## TG 20:4_40:10

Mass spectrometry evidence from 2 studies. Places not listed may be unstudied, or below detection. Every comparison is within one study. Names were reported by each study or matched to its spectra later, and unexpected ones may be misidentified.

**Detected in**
liver tumor (Mus musculus)	1 study

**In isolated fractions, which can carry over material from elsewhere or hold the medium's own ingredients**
SH-SY5Y cells, endolysosomes (Homo sapiens)	1 study

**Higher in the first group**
hepatocellular carcinoma tumor tissue of adult male C57BL/6N mice vs liver of adult male C57BL/6N mice; tumor vs adjacent liver, high fat diet with diethylnitrosamine: 3-fold (n=4)